pdeR – Cyclic di-GMP phosphodiesterase PdeR in Escherichia coli [P77334]

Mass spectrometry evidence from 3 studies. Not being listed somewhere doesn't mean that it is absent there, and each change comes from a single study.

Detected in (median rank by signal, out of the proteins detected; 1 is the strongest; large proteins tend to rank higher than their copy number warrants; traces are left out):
cultured cells — #1700 of 2500 (1 study)

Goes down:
hfq deletion vs wild type — Escherichia coli K-12 MG1655 cells grown in Gutnick minimal medium and nitrogen-starved for 24 h — 2x (n=3)
stationary phase (22 h) vs exponential phase (3 h) — Escherichia coli BLR(DE3) cells grown in Luria Bertani broth — 3.3x (n=5)